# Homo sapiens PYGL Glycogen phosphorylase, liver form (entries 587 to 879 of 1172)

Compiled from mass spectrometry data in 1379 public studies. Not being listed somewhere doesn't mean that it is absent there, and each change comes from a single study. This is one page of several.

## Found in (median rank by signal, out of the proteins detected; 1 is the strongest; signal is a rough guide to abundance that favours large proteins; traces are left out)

cardiac endothelial cells	#2100 of 8400 (1 study)
CD4+CCR6+ T cells	#1600 of 5000 (1 study)
brain microvascular endothelial cells	#1600 of 4900 (5 studies, 1300 to 2000)
iPSC-derived neural cells	#2100 of 8300 (1 study)
22Rv1 cells	#1600 of 5100 (7 studies, 200 to 3800)
Burkitt lymphoma tumor	#1600 of 4900 (1 study)
olfactory mucosa	#1300 of 3300 (1 study)
cardiac fibroblasts	#1300 of 3200 (2 studies, 910 to 1700)
HEL92.1.7 cells	#1800 of 5800 (1 study)
meninges	#1200 of 2800 (2 studies, 1000 to 1500)
induced pluripotent stem cells	#2000 of 7500 (16 studies, middle half 1200 to 2700)
pancreas	#1900 of 6400 (3 studies, 750 to 2700)
HCC1937 cells	#1500 of 4100 (1 study)
brain endothelial cells	#2200 of 8500 (1 study)
prostate cancer cells	#2200 of 8400 (2 studies, 230 to 4100)
sperm	#1600 of 4500 (6 studies, 340 to 2800)
A375R cells	#1800 of 5600 (1 study)
mature scar	#900 of 1400 (1 study)
SK-BR-3 cells	#1800 of 5600 (3 studies, 580 to 3300)
WM-266-4 cells	#1200 of 2500 (1 study)
blood outgrowth endothelial cells	#2200 of 8300 (1 study)
HUVEC	#2000 of 6500 (5 studies, 1000 to 2800)
pancreatic ductal adenocarcinoma xenograft (Homo sapiens with Mus musculus)	#1300 of 2800 (1 study)
pancreatic tumor epithelium	#1400 of 3200 (1 study)
cortical neurons	#1100 of 2200 (1 study)
Huh7 cells (Homo sapiens with Severe acute respiratory syndrome coronavirus 2)	#1900 of 5900 (2 studies, 960 to 2800)
2102Ep cells	#1400 of 3200 (1 study)
right atrium	#1800 of 5200 (2 studies)
sensorimotor cortex	#1400 of 3200 (1 study)
dermal interstitial fluid	#890 of 1300 (1 study)
trigeminal ganglion	#1200 of 2300 (1 study)
middle temporal gyrus	#1400 of 3200 (1 study)
T cells	#1400 of 3000 (2 studies, 600 to 2200)
metastatic tumor	#1200 of 2100 (1 study)
endothelial colony forming cells	#2300 of 8300 (1 study)
tumor-associated macrophages	#1700 of 4700 (2 studies, 260 to 3200)
CuFi-5 cells	#1500 of 3700 (1 study)
cultured cancer cells	#2300 of 8300 (1 study)
JHOC-5 cells	#2100 of 6900 (2 studies, 1900 to 2300)
left atrial appendage	#1200 of 2200 (1 study)
SH-SY5Y cells	#2400 of 8600 (8 studies, middle half 1900 to 3400)
HFE cells	#1100 of 1700 (1 study)
Capan-2 cells	#1600 of 3700 (2 studies, 1500 to 1600)
Flp-In 293 cells	#2300 of 7700 (1 study)
temporal artery	#1700 of 4200 (1 study)
colon submucosa/wall	#1400 of 3000 (1 study)
pancreatic stroma	#1200 of 2000 (1 study)
Ewing sarcoma xenograft tumors (Homo sapiens with Mus musculus)	#2000 of 5600 (1 study)
Huh-7 Lunet cells	#1400 of 2700 (1 study)
H1944 cells	#1400 of 2700 (1 study)
exocrine pancreas	#2000 of 5800 (2 studies, 1900 to 2100)
granulosa cells	#1800 of 4600 (3 studies, 1500 to 2100)
SK-N-BE(2) cells	#2200 of 6800 (2 studies, 1500 to 3000)
TIG-3 cells	#2200 of 6700 (1 study)
Flp-In T-REx 293 cells	#2500 of 8300 (1 study)
NUGC cells	#1300 of 2200 (1 study)
left atrium	#2000 of 5300 (1 study)
H9 embryonic stem cells	#1900 of 4600 (1 study)
COR-L24 cells	#2600 of 8500 (1 study)
myospheres	#1400 of 2500 (1 study)
MDA-MB-415 cells	#1800 of 4000 (1 study)
lung alveoli	#1200 of 1700 (1 study)
naive B cells	#1200 of 1800 (1 study)
brain	#2000 of 4900 (4 studies, 460 to 3000)
glomerulus	#1500 of 2900 (2 studies, 1300 to 1800)
BeWo b30 cells	#1800 of 4000 (1 study)
DAOY cells	#2200 of 5900 (2 studies, 1200 to 3200)
adrenal medulla	#1400 of 2400 (1 study)
ascending colon	#1400 of 2300 (1 study)
CFPAC-1 cells	#1400 of 2300 (1 study)
HBLAK cells	#1400 of 2400 (1 study)
LPS141 cells	#2400 of 6600 (1 study)
melanoma tumor	#1500 of 2700 (1 study)
olfactory bulb	#1700 of 3300 (1 study)
ReN-derived astrocytes	#1400 of 2300 (1 study)
LS1034 cells	#2600 of 7900 (1 study)
prefrontal cortex	#2800 of 8500 (1 study)
HFF-1 cells (Homo sapiens with Monkeypox virus)	#1700 of 3000 (1 study)
PANC-1 and stellate cell co-culture	#1400 of 2000 (1 study)
induced hepatocytes	#2300 of 5900 (1 study)
iPS cells	#2000 of 4300 (3 studies, 1800 to 2500)
epithelium overlying fibroblastic foci	#1500 of 2500 (1 study)
lymph node	#1400 of 2000 (1 study)
MEG-01 cells	#2700 of 7300 (2 studies, 2600 to 2700)
honeycomb cyst airway	#1900 of 3500 (1 study)
1BR3-hTERT cells	#2700 of 7400 (1 study)
iPSC-derived neurons	#2600 of 6900 (5 studies, 1500 to 5600)
placental villi (Homo sapiens with Zika virus)	#1800 of 3200 (1 study)
K562 cells	#2600 of 6900 (16 studies, middle half 2000 to 3200)
OPM-2 cells	#2900 of 8100 (1 study)
iPSC-derived endothelial cells	#2600 of 6700 (1 study)
LN-18 cells	#1500 of 2300 (1 study)
Panc-1 cells	#2700 of 7200 (4 studies, 1900 to 3200)
OVSAHO cells	#2300 of 5000 (1 study)
rectal cancer	#2100 of 4000 (1 study)
dermis	#1600 of 2500 (2 studies, 1600 to 1700)
ileum	#1900 of 3500 (1 study)
HCT-15 cells	#2500 of 5900 (2 studies, 2100 to 2900)
KG-1a cells	#2500 of 6000 (1 study)
placental villi	#1900 of 3200 (1 study)
olfactory neuroepithelial cells	#1800 of 2900 (1 study)
iPSC-derived midbrain dopaminergic neurons	#2700 of 6800 (2 studies, 2600 to 2900)
BT-20 cells	#2600 of 6000 (2 studies, 2300 to 2900)
myocardium	#2600 of 6000 (1 study)
white matter	#2400 of 5200 (2 studies, 2300 to 2500)
H460 cells	#2300 of 4800 (2 studies, 1600 to 3000)
B cells	#1800 of 2900 (3 studies, 820 to 2300)
skeletal muscle fibers	#1800 of 2800 (2 studies, 1600 to 2000)
thyroid gland	#2200 of 4100 (2 studies, 1800 to 2600)
EA.hy926 cells	#3000 of 7900 (2 studies, 3000 to 3100)
HPB-ALL cells	#2000 of 3200 (1 study)
hESC-derived organoids	#2900 of 7200 (1 study)
SET-2 cells	#2700 of 5900 (1 study)
Jurkat cells	#2900 of 6800 (3 studies, 1300 to 3000)
medulloblastoma tumor	#3200 of 8300 (1 study)
diffuse intrinsic pontine glioma cells	#2000 of 3300 (1 study)
MDA-MB-468 cells	#2900 of 7000 (2 studies, 1300 to 4500)
intestinal organoid monolayers (Homo sapiens with microbial community)	#2800 of 6300 (1 study)
HMEC-1 cells	#2000 of 3300 (1 study)
NCI-H660 cells	#3400 of 9500 (1 study)
neural stem cells	#3200 of 8400 (2 studies, 1800 to 4700)
right ventricle myocardium	#1800 of 2600 (1 study)
pluripotent stem cells	#2700 of 5600 (1 study)
BJ-5ta cells	#2900 of 6400 (1 study)
frontal cortex	#2200 of 3700 (3 studies, 260 to 3700)
muscle-tendon tissue	#2000 of 3000 (1 study)
kidney	#2400 of 4200 (4 studies, 1200 to 2900)
LS180 cells	#3800 of 11000 (1 study)
right atrial appendage	#2300 of 3900 (1 study)
brainstem	#2400 of 4000 (1 study)
adipose-derived stem cells	#2100 of 3100 (1 study)
ALL-SIL cells	#2200 of 3300 (1 study)
heart left ventricle	#3100 of 6800 (2 studies, 2800 to 3400)
H4 cells	#2700 of 5100 (1 study)
LOUCY cells	#2300 of 3600 (1 study)
CCRF-CEM cells	#2300 of 3600 (1 study)
DLD-1 cells	#2600 of 4600 (5 studies, 1800 to 4900)
colorectal adenoma	#2900 of 5200 (2 studies, 2200 to 3500)
perirhinal cortex	#2800 of 4900 (1 study)
SD-1 cells	#3100 of 5700 (1 study)
VL-17A cells	#3300 of 6100 (1 study)
anterior lens capsule	#3100 of 5500 (1 study)
OV231 cells	#3600 of 7200 (1 study)
substantia nigra	#3000 of 5000 (2 studies, 2800 to 3300)
NB1 cells	#3900 of 8300 (2 studies, 3200 to 4600)
OCI-Ly1 cells	#3800 of 7900 (1 study)
medulloblastoma	#3800 of 7700 (2 studies, 3100 to 4400)
pancreatic islets	#3300 of 5800 (2 studies, 1900 to 4700)
entorhinal cortex	#3000 of 4800 (1 study)
NALM-6 cells	#3900 of 8100 (1 study)
SW1463 cells	#4100 of 8600 (1 study)
double-positive cells	#3300 of 5800 (1 study)
hippocampus	#3000 of 4700 (2 studies, 2400 to 3600)
iPSC-derived dopaminergic neurons	#4100 of 8800 (1 study)
iPSC-derived cardiomyocyte differentiation culture	#2900 of 4400 (1 study)
lymphoma cell lines	#4200 of 9100 (1 study)
RPMI 8226 cells	#3100 of 4900 (1 study)
cortical organoids	#3100 of 4900 (3 studies, 490 to 3400)
neurons	#3500 of 5800 (1 study)
cerebral cortex	#3400 of 5600 (3 studies, 1400 to 4500)
PEO1 cells	#3700 of 6300 (1 study)
LNCaP cells	#3900 of 6600 (3 studies, 1300 to 5100)
TT cells	#4300 of 8100 (1 study)
JJN-3 cells	#4500 of 8400 (1 study)
brain organoids (Homo sapiens with Oropouche virus)	#3600 of 5200 (1 study)
CA1 region of hippocampus	#3600 of 5300 (1 study)
A673 cells	#3900 of 5900 (2 studies, 3600 to 4200)
LP-1 cells	#5000 of 8100 (1 study)
Merkel cell carcinoma xenograft tumor (Homo sapiens with Mus musculus)	#6200 of 11000 (1 study)

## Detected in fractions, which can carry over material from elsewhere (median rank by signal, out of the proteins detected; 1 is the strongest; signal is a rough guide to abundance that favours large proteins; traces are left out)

HT-1197 cells, amyloid fraction	#25 of 1500 (1 study)
liver, microsomes	#43 of 3800 (1 study)
retina, RIPA buffer extract	#59 of 4600 (1 study)
neutrophils, cytosol	#36 of 980 (2 studies, 35 to 37)
PLB-985 cells, extracellular vesicles	#49 of 1500 (1 study)
lung cancer cell lines, culture medium	#85 of 4100 (1 study)
PLB-985 cells, extracellular vesicles (Homo sapiens with Aspergillus fumigatus)	#54 of 1500 (1 study)
MOLM-14 cells, extracellular vesicles	#77 of 2800 (1 study)
HNSCC cell lines, culture medium	#88 of 3000 (1 study)
C-33 A cells, cytoplasm	#85 of 2300 (1 study)
HaCaT cells, culture medium	#53 of 890 (2 studies, 50 to 56)
H522 cells, culture medium	#63 of 1300 (1 study)
spinal microtissues, culture medium	#54 of 830 (1 study)
MDA-MB-231 cells, exosomes	#44 of 530 (1 study)
salivary pellicle, 3-min pellicle	#40 of 440 (1 study)
colorectal cancer cell lines, culture medium	#130 of 4100 (1 study)
HEK293T cells, microsomes	#180 of 6400 (1 study)
KM12L4a cells, culture medium	#120 of 2700 (1 study)
cerebral organoids, extracellular vesicles	#85 of 1300 (1 study)
adipocytes, mitochondria	#120 of 2000 (1 study)
cancer-associated fibroblasts, culture medium	#170 of 4100 (1 study)
metastatic melanoma tissue, extracellular vesicles	#210 of 6000 (1 study)
primary hepatocytes, culture medium	#84 of 870 (1 study)
H3255 cells, culture medium	#84 of 840 (1 study)
MDA-MB-231 cells, culture medium	#140 of 2300 (4 studies, 69 to 170)
wound fluid, peptide fraction (<30 kDa filtrate)	#86 of 840 (1 study)
retina, extracellular vesicles	#110 of 1300 (1 study)
HCT116 cells, cytoplasm	#160 of 3000 (2 studies, 76 to 250)
DiFi cells, supermeres	#100 of 1100 (2 studies, 67 to 140)
brain microvascular endothelial cells, culture medium	#130 of 1700 (1 study)
liver, low-speed pellet	#190 of 3600 (1 study)
breast adipose tissue, extracellular vesicles	#150 of 2300 (1 study)
H1975 cells, culture medium	#100 of 920 (2 studies, 95 to 110)
nasal epithelial cells, mucus	#220 of 4000 (1 study)
SW1573 cells, culture medium	#110 of 970 (1 study)
HPDE cells, culture medium	#160 of 2000 (1 study)
U937 cells, culture medium	#170 of 2100 (1 study)
HPDE H6c7 cells, culture medium	#83 of 510 (1 study)
hippocampus, RIPA buffer extract	#240 of 4200 (1 study)
T128 cells, cell surface	#200 of 2800 (1 study)
DiFi cells, extracellular nanoparticles	#140 of 1300 (1 study)
bronchial epithelial cells, mucus	#240 of 4000 (1 study)
fibroblasts, cytosol (Homo sapiens with Murine respirovirus)	#300 of 5900 (1 study)
neutrophils, neutrophil extracellular traps	#99 of 640 (1 study)
T cells, extracellular vesicles	#95 of 560 (1 study)
leukocyte- and platelet-rich fibrin, culture medium	#120 of 900 (1 study)
HBEC34-KT cells, culture medium	#300 of 5000 (1 study)
THP-1 cells, culture medium	#180 of 2000 (1 study)
hippocampus, lysis buffer extract	#280 of 4300 (1 study)
fibroblasts, cytosol	#330 of 6100 (1 study)
myotubes, culture medium	#210 of 2500 (1 study)
keratinocytes, culture medium	#170 of 1600 (1 study)
pancreatic cancer cell lines, culture medium	#230 of 2900 (2 studies, 43 to 420)
glioblastoma cells, culture medium	#210 of 2300 (2 studies, 9 to 410)
MDA-MB-231 cells, sheddome supernatant	#200 of 2100 (1 study)
MIHA cells, extracellular vesicles	#190 of 1800 (1 study)
saliva, extracellular vesicles	#140 of 900 (2 studies, 100 to 170)
Caco-2 cells, culture medium	#220 of 2100 (2 studies, 170 to 260)
HCT116 cells, culture medium	#230 of 2400 (2 studies, 220 to 250)
RKO cells, culture medium	#230 of 2200 (1 study)
RT4 cells, amyloid fraction	#180 of 1300 (1 study)
K562 cells, extracellular vesicles	#200 of 1700 (2 studies, 130 to 280)
liver, RIPA-soluble fraction	#240 of 2200 (1 study)
SW480 cells, culture medium	#300 of 3700 (2 studies, 280 to 320)
MHCC97L cells, extracellular vesicles	#190 of 1500 (1 study)
naive pluripotent stem cells, chromatin	#380 of 5600 (1 study)
HCT116 cells, extracellular vesicles	#130 of 630 (1 study)
A431 cells, culture medium	#180 of 1100 (1 study)
liver, S9 fraction	#160 of 850 (1 study)
HEK293 cells, cytosol	#320 of 3500 (1 study)
MHCCLM3 cells, extracellular vesicles	#210 of 1500 (1 study)
H2228 cells, culture medium	#200 of 1300 (1 study)
HEK293T cells, FUS droplets	#280 of 2400 (1 study)
blood serum, depleted of abundant proteins	#200 of 1200 (1 study)
HEK293T cells, culture medium	#220 of 1600 (1 study)
HEK293 cells, culture medium	#300 of 2500 (1 study)
H1650 cells, culture medium	#160 of 730 (1 study)
PC-3 cells, extracellular vesicles	#360 of 3600 (1 study)
HEK293F cells, cytoplasm	#460 of 5700 (1 study)
Expi293F cells, ribosomes	#120 of 410 (1 study)
A549 cells, late endosomes (Homo sapiens with Influenza A virus)	#520 of 7200 (1 study)
fibroblasts, culture medium	#250 of 1700 (1 study)
SUIT-2 cells, culture medium	#270 of 1900 (1 study)
Huh7 cells, culture medium	#240 of 1400 (1 study)
PANC-1 cells, extracellular vesicles	#330 of 2500 (1 study)
HCC4011 cells, culture medium	#190 of 850 (1 study)
bronchoalveolar lavage fluid, depleted of abundant proteins	#270 of 1700 (1 study)
placental mesenchymal stromal cells, extracellular vesicles	#200 of 880 (1 study)
SW480 cells, extracellular vesicles	#270 of 1600 (2 studies, 250 to 290)
pancreatic cancer cell lines, cell surface	#410 of 3600 (1 study)
JEG-3 cells, extracellular vesicles (Homo sapiens with Zika virus)	#280 of 1600 (1 study)
HCC4006 cells, culture medium	#200 of 850 (1 study)
MRC-5 cells, extracellular vesicles	#200 of 830 (1 study)
HEK293F cells, cytosol	#380 of 2900 (1 study)
3D bone model, culture medium	#340 of 2300 (1 study)
brain microvascular endothelial cells, extracellular vesicles	#280 of 1500 (1 study)
hemodialysis filter membrane eluate, eluate	#240 of 1000 (1 study)
A549 cells, early endosomes (Homo sapiens with Influenza A virus)	#660 of 7400 (1 study)
blood, depleted of abundant proteins	#210 of 710 (1 study)
BEAS-2B cells, cytoplasm	#490 of 3800 (1 study)
786-O cells, extracellular vesicles	#210 of 690 (1 study)
THP-1 macrophages, culture medium	#280 of 1200 (1 study)
H1703 cells, culture medium	#260 of 1100 (1 study)
iPSC-derived astrocytes, culture medium	#450 of 3100 (1 study)
Expi293F cells, extracellular vesicles	#430 of 2900 (1 study)
DOK cells, migrasomes	#390 of 2300 (1 study)
HEK293T cells, extracellular vesicles	#380 of 2100 (3 studies, 370 to 400)
pancreatic ductal adenocarcinoma cells, secretome	#460 of 3100 (1 study)
platelets, secretome	#360 of 1900 (1 study)
MOLM-13 cells, mitochondria	#400 of 2100 (1 study)
MDA-MB-231 cells, extracellular vesicles	#340 of 1400 (2 studies, 130 to 560)
LAPC-4 cells, extracellular vesicles	#680 of 5600 (1 study)
BJ fibroblasts, protein aggregates	#350 of 1500 (1 study)
adipocytes, culture medium	#360 of 1600 (1 study)
blood plasma, depleted of abundant proteins	#340 of 1400 (3 studies, 180 to 1300)
MEG-01 cells, secretome	#450 of 2300 (1 study)
MDA-MB-231 cells, cytosol	#600 of 4200 (1 study)
MIA PaCa-2 cells, soluble fraction	#420 of 2000 (1 study)
MCF-7 cells, extracellular vesicles	#430 of 2000 (1 study)
HCT116 cells, nucleus	#580 of 3500 (1 study)
HepG2 cells, culture medium	#330 of 1100 (1 study)
HCT116 cells, membranes	#490 of 2400 (1 study)
keratinocytes, integrin adhesion complexes	#390 of 1500 (1 study)
JEG-3 cells, extracellular vesicles	#420 of 1600 (1 study)